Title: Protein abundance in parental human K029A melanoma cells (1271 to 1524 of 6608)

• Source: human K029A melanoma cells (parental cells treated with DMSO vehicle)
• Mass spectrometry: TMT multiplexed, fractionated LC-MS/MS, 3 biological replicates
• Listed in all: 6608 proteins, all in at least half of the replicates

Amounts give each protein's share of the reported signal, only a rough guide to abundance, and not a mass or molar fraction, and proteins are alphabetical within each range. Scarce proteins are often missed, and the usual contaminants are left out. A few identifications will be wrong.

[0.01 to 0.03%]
• ACADM, Acyl-Coenzyme A dehydrogenase, C-4 to C-12 straight chain, isoform CRA_a
• ACOT9, Acyl-coenzyme A thioesterase 9, mitochondrial
• AGL, Glycogen debranching enzyme
• AKAP8L, A-kinase anchor protein 8-like
• ALDH7A1, Alpha-aminoadipic semialdehyde dehydrogenase
• ANAPC1, Anaphase-promoting complex subunit 1
• ANKRD44, Serine/threonine-protein phosphatase 6 regulatory ankyrin repeat subunit B
• ANKRD54, Ankyrin repeat domain-containing protein 54
• APPL1, DCC-interacting protein 13-alpha
• ARCN1, Archain 1, isoform CRA_a
• ARHGAP12, Rho GTPase-activating protein 12
• ARHGEF7, Rho guanine nucleotide exchange factor 7
• ARPC5, Actin-related protein 2/3 complex subunit 5
• ARPIN, Arpin
• ASH2L, Set1/Ash2 histone methyltransferase complex subunit ASH2
• ATAD3B, ATPase family AAA domain-containing protein 3B
• ATP13A1, Endoplasmic reticulum transmembrane helix translocase
• ATP1B3, Sodium/potassium-transporting ATPase subunit beta-3
• ATXN10, Ataxin-10
• BCS1L, Mitochondrial chaperone BCS1
• BLVRA, Biliverdin reductase A
• BPHL, Serine hydrolase BPHL
• BRD4, Bromodomain-containing protein 4
• BTF3, Transcription factor BTF3
• CABIN1, Calcineurin-binding protein cabin-1
• CACYBP, Calcyclin-binding protein
• CAMSAP1, Calmodulin-regulated spectrin-associated protein 1
• CAPZA2, F-actin-capping protein subunit alpha-2
• CCAR1, Cell division cycle and apoptosis regulator protein 1
• CCDC51, Mitochondrial potassium channel
• CCDC93, Coiled-coil domain-containing protein 93
• CDH1, Cadherin-1
• CDK11B, Cyclin-dependent kinase 11B
• CELF1, CUG triplet repeat, RNA binding protein 1, isoform CRA_c
• CHAF1B, Chromatin assembly factor 1 subunit B
• CHMP2A, Charged multivesicular body protein 2a
• CIP2A, Protein CIP2A
• CLPTM1, Putative lipid scramblase CLPTM1
• CLUH, Clustered mitochondria protein homolog
• CNBP, CCHC-type zinc finger nucleic acid binding protein
• COA7, Cytochrome c oxidase assembly factor 7
• COX5B, Cytochrome c oxidase subunit 5B, mitochondrial
• CRKL, Crk-like protein
• CTSZ, Cathepsin Z
• CUL1, Cullin-1
• CWC22, Pre-mRNA-splicing factor CWC22 homolog
• CYP27A1, Sterol 26-hydroxylase, mitochondrial
• DBNL, Drebrin-like protein
• DCT, L-dopachrome tautomerase
• DDX54, ATP-dependent RNA helicase DDX54
• DEK, Protein DEK
• DHX29, ATP-dependent RNA helicase DHX29
• DHX37, Probable ATP-dependent RNA helicase DHX37
• DLAT, Dihydrolipoyllysine-residue acetyltransferase component of pyruvate dehydrogenase complex, mitochondrial
• DNAJC19, Mitochondrial import inner membrane translocase subunit TIM14
• ECH1, Delta(3,5)-Delta(2,4)-dienoyl-CoA isomerase, mitochondrial
• EHD4, EH domain-containing protein 4
• EIF3G, Eukaryotic translation initiation factor 3 subunit G
• EIF3I, Eukaryotic translation initiation factor 3 subunit I
• ELP1, Elongator complex protein 1
• ESD, S-formylglutathione hydrolase
• ESF1, ESF1 homolog
• EXOC7, Exocyst complex component 7
• EZH2, Histone-lysine N-methyltransferase EZH2
• FAM114A2, Protein FAM114A2
• FAM136A, Protein FAM136A
• FAM50A, Protein FAM50A
• FECH, Ferrochelatase, mitochondrial
• FKBP5, Peptidyl-prolyl cis-trans isomerase FKBP5
• FKBP9, Peptidyl-prolyl cis-trans isomerase FKBP9
• FLOT2, Flotillin-2
• FYCO1, FYVE and coiled-coil domain-containing protein 1
• G3BP2, Ras GTPase-activating protein-binding protein 2
• GALK2, N-acetylgalactosamine kinase
• GALNT7, N-acetylgalactosaminyltransferase 7
• GBA1, Lysosomal acid glucosylceramidase
• GGCT, Gamma-glutamylcyclotransferase
• GOT2, Aspartate aminotransferase, mitochondrial
• GPATCH8, G patch domain-containing protein 8
• GPKOW, G-patch domain and KOW motifs-containing protein
• GPRIN1, G protein-regulated inducer of neurite outgrowth 1
• GTF2E2, Transcription initiation factor IIE subunit beta
• GTF3C4, General transcription factor 3C polypeptide 4
• GTPBP10, GTP-binding protein 10
• HEBP1, Heme-binding protein 1
• HELZ, Probable helicase with zinc finger domain
• HERC2, E3 ubiquitin-protein ligase HERC2
• HLTF, Helicase-like transcription factor
• HNRNPF, Heterogeneous nuclear ribonucleoprotein F
• HNRNPLL, Heterogeneous nuclear ribonucleoprotein L-like
• HNRNPM, Heterogeneous nuclear ribonucleoprotein M
• HP1BP3, Heterochromatin protein 1-binding protein 3
• HSPA4L, Heat shock 70 kDa protein 4L
• HTATIP2, Protein HTATIP2
• IDE, Insulin-degrading enzyme
• IGF2BP1, Insulin-like growth factor 2 mRNA-binding protein 1
• IK, Protein Red
• ILVBL, 2-hydroxyacyl-CoA lyase 2
• INPP5F, Phosphatidylinositide phosphatase SAC2
• IPO13, Importin-13
• IRF4, Interferon regulatory factor 4
• ITGA6, Integrin alpha-6
• KANK1, KN motif and ankyrin repeat domain-containing protein 1
• KDM1A, Lysine-specific histone demethylase 1A
• KHDRBS1, KH domain-containing, RNA-binding, signal transduction-associated protein 1
• KIT, Mast/stem cell growth factor receptor Kit
• KLC2, Kinesin light chain 2
• KMT2D, Histone-lysine N-methyltransferase 2D
• KPNA2, Importin subunit alpha-1
• LAMB1, Laminin subunit beta-1
• LETM1, Mitochondrial proton/calcium exchanger protein
• LMAN1, Protein ERGIC-53
• LMAN2, Vesicular integral-membrane protein VIP36
• LYPLA2, Acyl-protein thioesterase 2
• MAD1L1, Mitotic spindle assembly checkpoint protein MAD1
• MAP7D1, MAP7 domain-containing protein 1
• MAT2A, S-adenosylmethionine synthase isoform type-2
• MBNL1, Muscleblind-like protein 1
• MCM5, DNA replication licensing factor MCM5
• MCM6, DNA replication licensing factor MCM6
• MCMBP, Mini-chromosome maintenance complex-binding protein
• MID1, E3 ubiquitin-protein ligase Midline-1
• MIPEP, Mitochondrial intermediate peptidase
• MMUT, Methylmalonyl-CoA mutase, mitochondrial
• MOB1B, MOB kinase activator 1B
• MRPL13, Large ribosomal subunit protein uL13m
• MTCH1, Mitochondrial carrier homolog 1
• NAA25, N-alpha-acetyltransferase 25, NatB auxiliary subunit
• NAP1L4, Nucleosome assembly protein 1-like 4
• NCAPH, Condensin complex subunit 2
• NDUFS1, NADH-ubiquinone oxidoreductase 75 kDa subunit, mitochondrial
• NEK9, Serine/threonine-protein kinase Nek9
• NHLRC2, NHL repeat-containing protein 2
• NIT2, Omega-amidase NIT2
• NOC3L, Nucleolar complex protein 3 homolog
• NRAS, GTPase NRas
• NSMCE3, Non-structural maintenance of chromosomes element 3 homolog
• NT5C3B, 7-methylguanosine phosphate-specific 5'-nucleotidase
• NUDT5, ADP-sugar pyrophosphatase
• NXF1, Nuclear RNA export factor 1
• OSBPL3, Oxysterol-binding protein-related protein 3
• OXCT1, Succinyl-CoA:3-ketoacid coenzyme A transferase 1, mitochondrial
• PAG1, Phosphoprotein associated with glycosphingolipid-enriched microdomains 1
• PALS2, Protein PALS2
• PARN, Poly(A)-specific ribonuclease PARN
• PC, Pyruvate carboxylase, mitochondrial
• PCBP1, Poly(rC)-binding protein 1
• PDE12, 2',5'-phosphodiesterase 12
• PDIA6, Protein disulfide-isomerase A6
• PEDS1-UBE2V1, HCG2044781
• PFN1, Profilin-1
• PGM3, Phosphoacetylglucosamine mutase
• PHB2, Prohibitin-2
• PI4K2A, Phosphatidylinositol 4-kinase type 2-alpha
• PLOD3, Multifunctional procollagen lysine hydroxylase and glycosyltransferase LH3
• PLRG1, Pleiotropic regulator 1
• PLSCR1, Phospholipid scramblase 1
• POLB, DNA polymerase beta
• POLR2B, DNA-directed RNA polymerase II subunit RPB2
• POLRMT, DNA-directed RNA polymerase, mitochondrial
• PPID, Peptidyl-prolyl cis-trans isomerase D
• PPIE, Peptidyl-prolyl cis-trans isomerase E
• PPIL1, Peptidyl-prolyl cis-trans isomerase-like 1
• PPP1R18, Phostensin
• PPP5C, Serine/threonine-protein phosphatase 5
• PPP6R2, Serine/threonine-protein phosphatase 6 regulatory subunit 2
• PPP6R3, Serine/threonine-protein phosphatase 6 regulatory subunit 3
• PRDX4, Peroxiredoxin-4
• PREP, Prolyl endopeptidase
• PRRC1, Protein PRRC1
• PRRC2B, Protein PRRC2B
• PSMD10, 26S proteasome non-ATPase regulatory subunit 10
• PSMD8, 26S proteasome non-ATPase regulatory subunit 8
• PTGES2, Prostaglandin E synthase 2
• PTK2, Focal adhesion kinase 1
• PTPN11, Tyrosine-protein phosphatase non-receptor type 11
• QDPR, Dihydropteridine reductase
• QSER1, Glutamine and serine-rich protein 1
• RBM10, RNA-binding protein 10
• RBM5, RNA-binding protein 5
• RIC8A, Chaperone Ric-8A
• RNH1, Ribonuclease inhibitor
• RPL15, Large ribosomal subunit protein eL15
• RPL21, Large ribosomal subunit protein eL21
• RPL24, Large ribosomal subunit protein eL24
• RPL9, 60S ribosomal protein L9
• RRP1B, Ribosomal RNA processing protein 1 homolog B
• RTRAF, RNA transcription, translation and transport factor protein
• SART1, U4/U6.U5 tri-snRNP-associated protein 1
• SBDS, Ribosome maturation protein SBDS
• SCAF11, Protein SCAF11
• SCAF8, Protein SCAF8
• SCPEP1, Retinoid-inducible serine carboxypeptidase
• SCRIB, Protein scribble homolog
• SCYL2, SCY1-like protein 2
• SDHB, Succinate dehydrogenase [ubiquinone] iron-sulfur subunit, mitochondrial
• SEC63, Translocation protein SEC63 homolog
• SETD2, Histone-lysine N-methyltransferase SETD2
• SH3GL1, Endophilin-A2
• SHMT2, Serine hydroxymethyltransferase, mitochondrial
• SLC4A7, Sodium bicarbonate cotransporter 3
• SLIRP, SRA stem-loop-interacting RNA-binding protein, mitochondrial
• SLK, STE20-like serine/threonine-protein kinase
• SMARCC2, SWI/SNF complex subunit SMARCC2
• SMC5, Structural maintenance of chromosomes protein 5
• SMC6, Structural maintenance of chromosomes protein 6
• SNW1, SNW domain-containing protein 1
• SP1, Transcription factor Sp1
• SPECC1, Cytospin-B
• SRBD1, S1 RNA-binding domain-containing protein 1
• SRPK1, SRSF protein kinase 1
• SSR1, Translocon-associated protein subunit alpha
• STT3A, Dolichyl-diphosphooligosaccharide--protein glycosyltransferase subunit STT3A
• TAOK1, Serine/threonine-protein kinase TAO1
• TAOK3, Serine/threonine-protein kinase TAO3
• TAP2, Antigen peptide transporter 2
• TAX1BP1, Tax1-binding protein 1
• TBL2, Transducin beta-like protein 2
• TCERG1, Transcription elongation regulator 1
• TEX2, Testis-expressed protein 2
• TEX264, Testis-expressed protein 264
• THOC5, THO complex subunit 5
• TIAL1, Nucleolysin TIAR
• TIMM23, Mitochondrial import inner membrane translocase subunit Tim23
• TJP2, Tight junction protein ZO-2
• TMED2, Transmembrane emp24 domain-containing protein 2
• TOR1AIP1, Torsin-1A-interacting protein 1
• TRAPPC8, Trafficking protein particle complex subunit 8
• TRMT10C, tRNA methyltransferase 10 homolog C
• TRMU, Mitochondrial tRNA-specific 2-thiouridylase 1
• TUBGCP3, Gamma-tubulin complex component 3
• TWF1, Twinfilin-1
• TXNDC9, Thioredoxin domain-containing protein 9
• TXNL1, Thioredoxin-like protein 1
• UBA3, NEDD8-activating enzyme E1 catalytic subunit
• UBA6, Ubiquitin-like modifier-activating enzyme 6
• UBAP2, Ubiquitin-associated protein 2
• UBE2M, NEDD8-conjugating enzyme Ubc12
• UBQLN2, Ubiquilin-2
• UNC45A, Protein unc-45 homolog A
• UPF2, Regulator of nonsense transcripts 2
• USP47, Ubiquitin carboxyl-terminal hydrolase 47
• UTP25, U3 small nucleolar RNA-associated protein 25 homolog
• VBP1, Prefoldin subunit 3
• VCPIP1, Deubiquitinating protein VCPIP1
• VDAC3, Non-selective voltage-gated ion channel VDAC3
• WAC, WW domain-containing adapter protein with coiled-coil
• WAPL, Wings apart-like protein homolog
• WDR26, WD repeat-containing protein 26
• XAB2, Pre-mRNA-splicing factor SYF1
• YWHAH, 14-3-3 protein eta
• ZC3H7B, Zinc finger CCCH domain-containing protein 7B
• ZC3HAV1, Zinc finger CCCH-type antiviral protein 1
• ZC3HC1, Zinc finger C3HC-type protein 1